Title: Os12g0430000 (Os12g0430000 protein) in Oryza sativa

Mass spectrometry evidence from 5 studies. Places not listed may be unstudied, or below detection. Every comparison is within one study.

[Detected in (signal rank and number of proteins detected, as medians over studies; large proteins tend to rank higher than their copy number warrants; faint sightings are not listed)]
seed: rank 1600 of 6000 (1 study)
leaf: rank 1800 of 7500 (3 studies, 1800 to 3400)
shoot (Oryza sativa with Rhizoctonia solani): rank 1500 of 4300 (1 study)
shoot: rank 1500 of 4300 (1 study)
seedling: rank 1500 of 4200 (1 study)